Title: Drosophila melanogaster Ankyrin repeat domain-containing protein 49 (Ankrd49)

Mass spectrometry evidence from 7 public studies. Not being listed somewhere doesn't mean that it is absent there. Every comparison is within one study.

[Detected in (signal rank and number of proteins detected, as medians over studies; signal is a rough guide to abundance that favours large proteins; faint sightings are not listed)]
• testis  rank 1300 of 5700 (1 study)
• preblastoderm embryo extract  rank 980 of 2500 (1 study)
• S2R+ cells  rank 2000 of 4200 (1 study)
• larva  rank 3100 of 5100 (2 studies, 2900 to 3300)
• prepupa  rank 3600 of 6900 (1 study)
• head  rank 3800 of 6200 (2 studies, 3600 to 4100)